Title: ZMO1962, histidine kinase in Zymomonas mobilis

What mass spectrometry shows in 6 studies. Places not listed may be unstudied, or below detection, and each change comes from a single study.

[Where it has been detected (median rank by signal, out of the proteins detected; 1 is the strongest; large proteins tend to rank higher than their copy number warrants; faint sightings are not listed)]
* cultured cells — #900 of 1500 (6 studies, 750 to 1000)

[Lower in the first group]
* aerobic vs anaerobic growth, rich medium, growth phase, in Zymomonas mobilis ZM4 cells grown in rich medium with glucose: 1.8-fold (n=3)
* aerobic vs anaerobic growth, rich medium, stationary phase, in Zymomonas mobilis ZM4 cells grown in rich medium with glucose: 1.8-fold (n=3)
* 50% hydrolysate vs minimal medium, in Zymomonas mobilis ZM4 cultures grown anaerobically: 1.8-fold (n=3)
* 100% hydrolysate vs minimal medium, in Zymomonas mobilis ZM4 cultures grown anaerobically: 2.8-fold (n=3)
* 0.15 M isobutanol vs untreated minimal medium, in Zymomonas mobilis ZM4 cultures grown anaerobically: 1.6-fold (n=4)